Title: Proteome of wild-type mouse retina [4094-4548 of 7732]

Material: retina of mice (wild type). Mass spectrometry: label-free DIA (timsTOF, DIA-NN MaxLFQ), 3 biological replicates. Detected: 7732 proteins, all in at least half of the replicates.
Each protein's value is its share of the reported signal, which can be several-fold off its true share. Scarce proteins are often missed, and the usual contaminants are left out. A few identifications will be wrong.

gene	protein	abundance (ppm)
Mrpl40	Large ribosomal subunit protein mL40	23
Exoc7	Exocyst complex component 7	23
Ctu2	Cytoplasmic tRNA 2-thiolation protein 2	23
Pold1	DNA polymerase delta catalytic subunit	23
Ss18l1	Calcium-responsive transactivator	23
Ints11	Integrator complex subunit 11	23
Slc39a6	Zinc transporter ZIP6	23
Vamp7	Vesicle-associated membrane protein 7	23
Vit	Vitrin	23
Phf23	PHD finger protein 23	23
Snph	Syntaphilin	23
Esf1	ESF1 homolog	23
Prorsd1	Prolyl-tRNA synthetase associated domain-containing protein 1	23
Ppp1r12c	Protein phosphatase 1 regulatory subunit 12C	23
Ei24	Etoposide-induced protein 2.4	23
Bsdc1	BSD domain-containing protein 1	23
Ecsit	Evolutionarily conserved signaling intermediate in Toll pathway, mitochondrial	23
Fgfr1op2	FGFR1 oncogene partner 2 homolog	23
P4ha1	Prolyl 4-hydroxylase subunit alpha-1	23
Ulk3	Serine/threonine-protein kinase ULK3	23
Hycc2	Hyccin 2	23
Micu3	Calcium uptake protein 3, mitochondrial	23
Trrap	Transformation/transcription domain-associated protein	23
Zfp91	E3 ubiquitin-protein ligase ZFP91	23
Kcnj10	ATP-sensitive inward rectifier potassium channel 10	23
Pex11b	Peroxisomal membrane protein 11B	23
Arhgap32	Rho GTPase-activating protein 32	23
Ubl3	Ubiquitin-like protein 3	23
Ptpmt1	Phosphatidylglycerophosphatase and protein-tyrosine phosphatase 1	23
Maz	Myc-associated zinc finger protein	23
Atg16l1	Autophagy-related protein 16-1	23
Smarcd2	SWI/SNF-related matrix-associated actin-dependent regulator of chromatin subfamily D member 2	23
Trim33	E3 ubiquitin-protein ligase TRIM33	23
Lxn	Latexin	23
Tbpl1	TATA box-binding protein-like 1	23
Dlg3	Disks large homolog 3	23
Tfip11	Tuftelin-interacting protein 11	23
Swap70	Switch-associated protein 70	23
Fut11	GDP-fucose protein O-fucosyltransferase 4	23
Rbm5	RNA-binding protein 5	23
Qrich1	Transcriptional regulator QRICH1	23
Ric3	Protein RIC-3	23
Dst	Dystonin	23
Mboat7	Membrane-bound acylglycerophosphatidylinositol O-acyltransferase MBOAT7	23
Cyp20a1	Cytochrome P450 20A1	23
Pkig	cAMP-dependent protein kinase inhibitor gamma	23
Kct2	Keratinocyte-associated transmembrane protein 2	23
Mmtag2	Multiple myeloma tumor-associated protein 2 homolog	23
Agr2	Anterior gradient protein 2 homolog	23
Limch1	LIM and calponin homology domains-containing protein 1	23
Vldlr	Very low-density lipoprotein receptor	22
Tcp11l2	T-complex protein 11-like protein 2	22
Cdc42bpa	Serine/threonine-protein kinase MRCK alpha	22
Ift22	Intraflagellar transport protein 22 homolog	22
Nacc1	Nucleus accumbens-associated protein 1	22
Csnk1g3	Casein kinase I isoform gamma-3	22
Uhrf2	E3 ubiquitin-protein ligase UHRF2	22
Amfr	E3 ubiquitin-protein ligase AMFR	22
Dcun1d5	DCN1-like protein 5	22
Osbpl11	Oxysterol-binding protein-related protein 11	22
Morf4l2	Mortality factor 4-like protein 2	22
Nxn	Nucleoredoxin	22
Jpt2	Jupiter microtubule associated homolog 2	22
Gng7	Guanine nucleotide-binding protein G(I)/G(S)/G(O) subunit gamma-7	22
Itga3	Integrin alpha-3	22
Foxo3	Forkhead box protein O3	22
Ccsap	Centriole, cilia and spindle-associated protein	22
Farp2	FERM, ARHGEF and pleckstrin domain-containing protein 2	22
Tcp11l1	T-complex protein 11-like protein 1	22
Shank2	SH3 and multiple ankyrin repeat domains protein 2	22
Fzd5	Frizzled-5	22
Crot	Peroxisomal carnitine O-octanoyltransferase	22
Phf20l1	PHD finger protein 20-like protein 1	22
Map9	Microtubule-associated protein 9	22
Tmlhe	Trimethyllysine dioxygenase, mitochondrial	22
Znf768	Zinc finger protein 768	22
Folr1	Folate receptor alpha	22
Vasp	Vasodilator-stimulated phosphoprotein	22
Gfra2	GDNF family receptor alpha-2	22
Trappc2	Trafficking protein particle complex subunit 2	22
Rbm12b2	RNA-binding protein 12B-B	22
Pold3	DNA polymerase delta subunit 3	22
Golim4	Golgi integral membrane protein 4	22
Hsd17b11	Estradiol 17-beta-dehydrogenase 11	22
Kif1b	Kinesin-like protein KIF1B	22
Fry	Protein furry homolog	22
Lims1	LIM and senescent cell antigen-like-containing domain protein 1	22
Ercc4	DNA repair endonuclease XPF	22
Atpaf1	ATP synthase mitochondrial F1 complex assembly factor 1	22
Tes	Testin	22
Gadd45gip1	Large ribosomal subunit protein mL64	22
Fsd1l	FSD1-like protein	22
Mrps31	Small ribosomal subunit protein mS31	22
Pcf11	Pre-mRNA cleavage complex 2 protein Pcf11	22
Arl2bp	ADP-ribosylation factor-like protein 2-binding protein	22
Txnl4a	Thioredoxin-like protein 4A	22
Tbc1d10a	TBC1 domain family member 10A	22
Suclg2	Succinate--CoA ligase [GDP-forming] subunit beta, mitochondrial	22
Cpeb3	Cytoplasmic polyadenylation element-binding protein 3	22
Csk	Tyrosine-protein kinase CSK	22
Cdk16	Cyclin-dependent kinase 16	22
Atl2	Atlastin-2	22
Abcg2	Broad substrate specificity ATP-binding cassette transporter ABCG2	22
Ehmt1	Histone-lysine N-methyltransferase EHMT1	22
Hexb	Beta-hexosaminidase subunit beta	22
Adra2a	Alpha-2A adrenergic receptor	22
Tma16	Translation machinery-associated protein 16	22
Smap2	Stromal membrane-associated protein 2	22
Myo1c	Unconventional myosin-Ic	22
Rsbn1	Lysine-specific demethylase 9	22
Slc9a1	Sodium/hydrogen exchanger 1	22
Snx15	Sorting nexin-15	22
Irgq	Immunity-related GTPase family Q protein	22
Nup85	Nuclear pore complex protein Nup85	22
Gnpnat1	Glucosamine 6-phosphate N-acetyltransferase	22
Pabir1	P2R1A-PPP2R2A-interacting phosphatase regulator 1	22
Prrt2	Proline-rich transmembrane protein 2	22
Thnsl1	Threonine synthase-like 1	22
Hdhd3	Haloacid dehalogenase-like hydrolase domain-containing protein 3	22
Scpep1	Retinoid-inducible serine carboxypeptidase	22
Pde3a	cGMP-inhibited 3',5'-cyclic phosphodiesterase 3A	22
Elac1	Zinc phosphodiesterase ELAC protein 1	22
Rbsn	Rabenosyn-5	22
Bmpr2	Bone morphogenetic protein receptor type-2	22
Numbl	Numb-like protein	22
Rab33a	Ras-related protein Rab-33A	22
Sec23b	Protein transport protein Sec23B	22
Pak1ip1	p21-activated protein kinase-interacting protein 1	22
Ints2	Integrator complex subunit 2	22
Arfgef2	Brefeldin A-inhibited guanine nucleotide-exchange protein 2	22
Ift81	Intraflagellar transport protein 81 homolog	22
Ston2	Stonin-2	22
Ppic	Peptidyl-prolyl cis-trans isomerase C	22
Apba1	Amyloid-beta A4 precursor protein-binding family A member 1	22
Stk25	Serine/threonine-protein kinase 25	22
Ddx59	Probable ATP-dependent RNA helicase DDX59	22
Tcf12	Transcription factor 12	21
Esam	Endothelial cell-selective adhesion molecule	21
Sparcl1	SPARC-like protein 1	21
Palmd	Palmdelphin	21
Ppm1d	Protein phosphatase 1D	21
Man2b1	Lysosomal alpha-mannosidase	21
Actl6b	Actin-like protein 6B	21
Cfh	Complement factor H	21
Rap1gap2	Rap1 GTPase-activating protein 2	21
Zc3h13	Zinc finger CCCH domain-containing protein 13	21
Isg15	Ubiquitin-like protein ISG15	21
Spock2	Testican-2	21
Ciao2a	Cytosolic iron-sulfur assembly component 2A	21
Chrnb2	Neuronal acetylcholine receptor subunit beta-2	21
Tpp1	Tripeptidyl-peptidase 1	21
Zbtb8os	Protein archease	21
Zmat1	Zinc finger matrin-type protein 1	21
Nfrkb	Nuclear factor related to kappa-B-binding protein	21
Tmem165	Putative divalent cation/proton antiporter TMEM165	21
Sfn	14-3-3 protein sigma	21
Ints6	Integrator complex subunit 6	21
Psmg2	Proteasome assembly chaperone 2	21
IntS13	Integrator complex subunit 13	21
Inpp4a	Inositol polyphosphate-4-phosphatase type I A	21
Pdpk1	3-phosphoinositide-dependent protein kinase 1	21
Phf8	Histone lysine demethylase PHF8	21
Kif22	Kinesin-like protein KIF22	21
Mfsd10	Major facilitator superfamily domain-containing protein 10	21
Myt1	Myelin transcription factor 1	21
Ccdc97	Coiled-coil domain-containing protein 97	21
Ccnt2	Cyclin-T2	21
Rbmx2	RNA-binding motif protein, X-linked 2	21
Tax1bp3	Tax1-binding protein 3	21
Fuom	Fucose mutarotase	21
Tfb1m	Dimethyladenosine transferase 1, mitochondrial	21
Mug1	Murinoglobulin-1	21
Qrsl1	Glutamyl-tRNA(Gln) amidotransferase subunit A, mitochondrial	21
Znf654	Zinc finger protein 654	21
Commd7	COMM domain-containing protein 7	21
Eps8	Epidermal growth factor receptor kinase substrate 8	21
Thtpa	Thiamine-triphosphatase	21
Pum2	Pumilio homolog 2	21
Prdm8	PR domain zinc finger protein 8	21
Slc25a14	Brain mitochondrial carrier protein 1	21
Sipa1l3	Signal-induced proliferation-associated 1-like protein 3	21
Rufy1	RUN and FYVE domain-containing protein 1	21
Snta1	Alpha-1-syntrophin	21
Dimt1	Dimethyladenosine transferase	21
R3hcc1l	Coiled-coil domain-containing protein R3HCC1L	21
Supt7l	STAGA complex 65 subunit gamma	21
Bcl9l	B-cell CLL/lymphoma 9-like protein	21
Vps16	Vacuolar protein sorting-associated protein 16 homolog	21
Arid4a	AT-rich interactive domain-containing protein 4A	21
Olfm1	Noelin	21
Tpm2	Tropomyosin beta chain	21
Cc2d1a	Coiled-coil and C2 domain-containing protein 1A	21
Fads6	Fatty acid desaturase 6	21
Dnajc2	DnaJ homolog subfamily C member 2	21
Pik3c3	Phosphatidylinositol 3-kinase catalytic subunit type 3	21
Kcnh2	Voltage-gated inwardly rectifying potassium channel KCNH2	21
Sbf1	Myotubularin-related protein 5	21
Cyth1	Cytohesin-1	21
Arhgef9	Rho guanine nucleotide exchange factor 9	21
Saraf	Store-operated calcium entry-associated regulatory factor	21
Bcr	Breakpoint cluster region protein	21
Hdac5	Histone deacetylase 5	21
Fgg	Fibrinogen gamma chain	21
Camsap2	Calmodulin-regulated spectrin-associated protein 2	21
Uimc1	BRCA1-A complex subunit RAP80	21
Klhl36	Kelch-like protein 36	21
Camkk1	Calcium/calmodulin-dependent protein kinase kinase 1	21
Snip1	Smad nuclear-interacting protein 1	21
Wdr91	WD repeat-containing protein 91	21
Toe1	Target of EGR1 protein 1	21
Sec24a	Protein transport protein Sec24A	21
Rbpms2	RNA-binding protein with multiple splicing 2	21
Katnal1	Katanin p60 ATPase-containing subunit A-like 1	21
L2hgdh	L-2-hydroxyglutarate dehydrogenase, mitochondrial	21
Rdh14	Retinol dehydrogenase 14	21
Rrp9	U3 small nucleolar RNA-interacting protein 2	21
Commd2	COMM domain-containing protein 2	21
Get1	Guided entry of tail-anchored proteins factor 1	21
Tyrp1	5,6-dihydroxyindole-2-carboxylic acid oxidase	21
Acsf2	Medium-chain acyl-CoA ligase ACSF2, mitochondrial	21
Nedd4l	E3 ubiquitin-protein ligase NEDD4-like	21
Lca5	Lebercilin	21
Gcdh	Glutaryl-CoA dehydrogenase, mitochondrial	21
Thsd7a	Thrombospondin type-1 domain-containing protein 7A	21
Papola	Poly(A) polymerase alpha	21
P4htm	Transmembrane prolyl 4-hydroxylase	21
Prr12	Proline-rich protein 12	21
Polr2j	DNA-directed RNA polymerase II subunit RPB11	20
Prkg1	cGMP-dependent protein kinase 1	20
Pum1	Pumilio homolog 1	20
Plcd1	1-phosphatidylinositol 4,5-bisphosphate phosphodiesterase delta-1	20
Zmym2	Zinc finger MYM-type protein 2	20
Gas7	Growth arrest-specific protein 7	20
Ubap1	Ubiquitin-associated protein 1	20
Gcat	2-amino-3-ketobutyrate coenzyme A ligase, mitochondrial	20
Vps72	Vacuolar protein sorting-associated protein 72 homolog	20
Man2c1	Alpha-mannosidase 2C1	20
Arhgap10	Rho GTPase-activating protein 10	20
Vamp5	Vesicle-associated membrane protein 5	20
Dhcr7	7-dehydrocholesterol reductase	20
Pou2f1	POU domain, class 2, transcription factor 1	20
Mtmr1	Phosphatidylinositol-3-phosphate phosphatase MTMR1	20
Pitpnm2	Membrane-associated phosphatidylinositol transfer protein 2	20
Kcna5	Potassium voltage-gated channel subfamily A member 5	20
Bdh2	Dehydrogenase/reductase SDR family member 6	20
Mrpl43	Large ribosomal subunit protein mL43	20
Mrps7	Small ribosomal subunit protein uS7m	20
Phf10	PHD finger protein 10	20
Tcf20	Transcription factor 20	20
Mycbp2	E3 ubiquitin-protein ligase MYCBP2	20
Phactr4	Phosphatase and actin regulator 4	20
Cnot10	CCR4-NOT transcription complex subunit 10	20
Mvk	Mevalonate kinase	20
Rapgef2	Rap guanine nucleotide exchange factor 2	20
Cda	Cytidine deaminase	20
Rab39b	Ras-related protein Rab-39B	20
Phc3	Polyhomeotic-like protein 3	20
Cdh6	Cadherin-6	20
Pdlim4	PDZ and LIM domain protein 4	20
Taf5	Transcription initiation factor TFIID subunit 5	20
Kcna1	Potassium voltage-gated channel subfamily A member 1	20
Trabd	TraB domain-containing protein	20
Osbp2	Oxysterol-binding protein 2	20
Yap1	Transcriptional coactivator YAP1	20
Dcaf1	DDB1- and CUL4-associated factor 1	20
Golga3	Golgin subfamily A member 3	20
Plxna2	Plexin-A2	20
Cyp2d26	Cytochrome P450 2D26	20
Cdc42ep1	Cdc42 effector protein 1	20
Slc6a5	Sodium- and chloride-dependent glycine transporter 2	20
Med8	Mediator of RNA polymerase II transcription subunit 8	20
Znf281	Zinc finger protein 281	20
Plxnb1	Plexin-B1	20
Shmt1	Serine hydroxymethyltransferase, cytosolic	20
Armcx3	Armadillo repeat-containing X-linked protein 3	20
Wars2	Tryptophan--tRNA ligase, mitochondrial	20
Rufy2	RUN and FYVE domain-containing protein 2	20
Serpinc1	Antithrombin-III	20
Fhit	Bis(5'-adenosyl)-triphosphatase	20
Cdk13	Cyclin-dependent kinase 13	20
Arhgap5	Rho GTPase-activating protein 5	20
Ppp2r5a	Serine/threonine-protein phosphatase 2A 56 kDa regulatory subunit alpha isoform	20
Ap3m1	AP-3 complex subunit mu-1	20
Anxa4	Annexin A4	20
Ip6k1	Inositol hexakisphosphate kinase 1	20
Plcxd3	PI-PLC X domain-containing protein 3	20
Mbnl1	Muscleblind-like protein 1	20
Cir1	Corepressor interacting with RBPJ 1	20
S100a4	Protein S100-A4	20
Ythdf1	YTH domain-containing family protein 1	20
Sp3	Transcription factor Sp3	20
Pals1	Protein PALS1	20
Dpp10	Inactive dipeptidyl peptidase 10	20
Rmnd5a	E3 ubiquitin-protein ligase RMND5A	20
Vps13c	Intermembrane lipid transfer protein VPS13C	20
Mertk	Tyrosine-protein kinase Mer	20
Steep1	STING ER exit protein	20
Hexim2	Protein HEXIM2	20
Fermt2	Fermitin family homolog 2	20
Sik3	Serine/threonine-protein kinase SIK3	20
Naa38	N-alpha-acetyltransferase 38, NatC auxiliary subunit	20
Zc3hc1	Zinc finger C3HC-type protein 1	20
Q6PIU9	Uncharacterized protein FLJ45252 homolog	20
Gfpt1	Glutamine--fructose-6-phosphate aminotransferase [isomerizing] 1	20
Dtymk	Thymidylate kinase	20
Pja1	E3 ubiquitin-protein ligase Praja-1	20
Dym	Dymeclin	20
Tsc22d1	TSC22 domain family protein 1	20
Dclk2	Serine/threonine-protein kinase DCLK2	20
Pex19	Peroxisomal biogenesis factor 19	20
Kctd15	BTB/POZ domain-containing protein KCTD15	20
Gng4	Guanine nucleotide-binding protein G(I)/G(S)/G(O) subunit gamma-4	20
Pdzd8	PDZ domain-containing protein 8	20
Becn1	Beclin-1	20
Rap2a	Ras-related protein Rap-2a	20
Adarb1	Double-stranded RNA-specific editase 1	20
Cables2	CDK5 and ABL1 enzyme substrate 2	20
Stag1	Cohesin subunit SA-1	20
Usf1	Upstream stimulatory factor 1	20
Wdfy3	WD repeat and FYVE domain-containing protein 3	20
Vrk3	Serine/threonine-protein kinase VRK3	20
Gria1	Glutamate receptor 1	20
Smpd3	Sphingomyelin phosphodiesterase 3	20
Adam9	Disintegrin and metalloproteinase domain-containing protein 9	20
Dnajc28	DnaJ homolog subfamily C member 28	20
Rtf2	Replication termination factor 2	20
Xxylt1	Xyloside xylosyltransferase 1	20
Ttc19	Tetratricopeptide repeat protein 19, mitochondrial	20
Ralbp1	RalA-binding protein 1	20
Gda	Guanine deaminase	20
Mycbp	c-Myc-binding protein	20
Zfpl1	Zinc finger protein-like 1	20
Spred1	Sprouty-related, EVH1 domain-containing protein 1	20
Taf6	Transcription initiation factor TFIID subunit 6	20
Nelfb	Negative elongation factor B	19
Dhx29	ATP-dependent RNA helicase DHX29	19
Cep290	Centrosomal protein of 290 kDa	19
Clptm1l	Lipid scramblase CLPTM1L	19
Lgmn	Legumain	19
Atg2b	Autophagy-related protein 2 homolog B	19
Pigk	GPI-anchor transamidase	19
Mms19	MMS19 nucleotide excision repair protein homolog	19
Rgs7	Regulator of G-protein signaling 7	19
Trub1	Pseudouridylate synthase TRUB1	19
Cers6	Ceramide synthase 6	19
Zfyve27	Protrudin	19
Dlgap3	Disks large-associated protein 3	19
Ptcd3	Small ribosomal subunit protein mS39	19
Anapc1	Anaphase-promoting complex subunit 1	19
Pphln1	Periphilin-1	19
Yeats4	YEATS domain-containing protein 4	19
Golph3l	Golgi phosphoprotein 3-like	19
Rab11fip5	Rab11 family-interacting protein 5	19
Elapor2	Endosome/lysosome-associated apoptosis and autophagy regulator family member 2	19
Aga	N(4)-(beta-N-acetylglucosaminyl)-L-asparaginase	19
Nt5c2	Cytosolic purine 5'-nucleotidase	19
Gpsm2	G-protein-signaling modulator 2	19
Arhgef12	Rho guanine nucleotide exchange factor 12	19
Arhgap35	Rho GTPase-activating protein 35	19
Cog8	Conserved oligomeric Golgi complex subunit 8	19
Arl6ip4	ADP-ribosylation factor-like protein 6-interacting protein 4	19
Dip2a	Disco-interacting protein 2 homolog A	19
Eif5a2	Eukaryotic translation initiation factor 5A-2	19
Rab11fip2	Rab11 family-interacting protein 2	19
Acot2	Acyl-coenzyme A thioesterase 2, mitochondrial	19
Pde1a	Dual specificity calcium/calmodulin-dependent 3',5'-cyclic nucleotide phosphodiesterase 1A	19
Eurl	Protein EURL homolog	19
Sec22a	Vesicle-trafficking protein SEC22a	19
Otud4	OTU domain-containing protein 4	19
Qtrt1	Queuine tRNA-ribosyltransferase catalytic subunit 1	19
Smarcal1	SWI/SNF-related matrix-associated actin-dependent regulator of chromatin subfamily A-like protein 1	19
Sdf4	45 kDa calcium-binding protein	19
Cmss1	Protein CMSS1	19
Heatr3	HEAT repeat-containing protein 3	19
Kcnd3	A-type voltage-gated potassium channel KCND3	19
Ptk2	Focal adhesion kinase 1	19
Sez6l	Seizure 6-like protein	19
Cemip2	Cell surface hyaluronidase	19
Iap	IgE-binding protein	19
Grm1	Metabotropic glutamate receptor 1	19
Ncoa6	Nuclear receptor coactivator 6	19
Ptprk	Receptor-type tyrosine-protein phosphatase kappa	19
Cog2	Conserved oligomeric Golgi complex subunit 2	19
Timm17b	Mitochondrial import inner membrane translocase subunit Tim17-B	19
Bcas3	BCAS3 microtubule associated cell migration factor	19
Gpsm1	G-protein-signaling modulator 1	19
Alg11	GDP-Man:Man(3)GlcNAc(2)-PP-Dol alpha-1,2-mannosyltransferase	19
Lsm14b	Protein LSM14 homolog B	19
Rpp30	Ribonuclease P protein subunit p30	19
Ess2	Splicing factor ESS-2 homolog	19
Nubpl	Iron-sulfur cluster transfer protein NUBPL	19
Mtres1	Mitochondrial transcription rescue factor 1	19
Cluap1	Clusterin-associated protein 1	19
Aup1	Lipid droplet-regulating VLDL assembly factor AUP1	19
Cntnap2	Contactin-associated protein-like 2	19
Bicra	BRD4-interacting chromatin-remodeling complex-associated protein	19
Csrp2	Cysteine and glycine-rich protein 2	19
Zbtb18	Zinc finger and BTB domain-containing protein 18	19
Amdhd2	N-acetylglucosamine-6-phosphate deacetylase	19
Coq7	NADPH-dependent 3-demethoxyubiquinone 3-hydroxylase, mitochondrial	19
Ccdc50	Coiled-coil domain-containing protein 50	19
Cdc26	Anaphase-promoting complex subunit CDC26	19
Mrpl11	Large ribosomal subunit protein uL11m	19
Bcs1l	Mitochondrial chaperone BCS1	19
Carm1	Histone-arginine methyltransferase CARM1	19
Sema7a	Semaphorin-7A	19
Mgrn1	E3 ubiquitin-protein ligase MGRN1	19
Fgf2	Fibroblast growth factor 2	19
Tmem260	Protein O-mannosyl-transferase TMEM260	19
Cnot11	CCR4-NOT transcription complex subunit 11	19
Dlgap1	Disks large-associated protein 1	19
Xrn1	5'-3' exoribonuclease 1	19
Lrrc40	Leucine-rich repeat-containing protein 40	19
Mrps18b	Small ribosomal subunit protein mS40	19
Abcb6	ATP-binding cassette sub-family B member 6	19
Cuedc1	CUE domain-containing protein 1	19
Lgals3	Galectin-3	19
Ogfrl1	Opioid growth factor receptor-like protein 1	19
Pard6b	Partitioning defective 6 homolog beta	19
Prpf18	Pre-mRNA-splicing factor 18	19
Ints12	Integrator complex subunit 12	19
Hectd1	E3 ubiquitin-protein ligase HECTD1	19
Clasrp	CLK4-associating serine/arginine rich protein	19
Phip	PH-interacting protein	19
Tax1bp1	Tax1-binding protein 1 homolog	19
Arhgef10	Rho guanine nucleotide exchange factor 10	19
Borcs6	BLOC-1-related complex subunit 6	19
Tmod1	Tropomodulin-1	19
Rabep2	Rab GTPase-binding effector protein 2	19
Bop1	Ribosome biogenesis protein BOP1	19
Sun1	SUN domain-containing protein 1	19
Tasor	Protein TASOR	19
Lingo1	Leucine-rich repeat and immunoglobulin-like domain-containing nogo receptor-interacting protein 1	19
Upf2	Regulator of nonsense transcripts 2	19
Myo1b	Unconventional myosin-Ib	19
Q8R092	Protein C1orf43 homolog	18
Smad2	Mothers against decapentaplegic homolog 2	18
Vps37c	Vacuolar protein sorting-associated protein 37C	18
Trim67	Tripartite motif-containing protein 67	18
Txndc15	Thioredoxin domain-containing protein 15	18
Rock1	Rho-associated protein kinase 1	18
Tmem38a	Trimeric intracellular cation channel type A	18
Ngly1	Peptide-N(4)-(N-acetyl-beta-glucosaminyl)asparagine amidase	18
Wasl	Actin nucleation-promoting factor WASL	18
Nf1	Neurofibromin	18
Cntf	Ciliary neurotrophic factor	18
Camsap1	Calmodulin-regulated spectrin-associated protein 1	18
Esrrg	Estrogen-related receptor gamma	18
Abcc1	Multidrug resistance-associated protein 1	18
Msrb2	Methionine-R-sulfoxide reductase B2, mitochondrial	18
Vps53	Vacuolar protein sorting-associated protein 53 homolog	18
Asic2	Acid-sensing ion channel 2	18
Taf8	Transcription initiation factor TFIID subunit 8	18
Il6st	Interleukin-6 receptor subunit beta	18
Trappc10	Trafficking protein particle complex subunit 10	18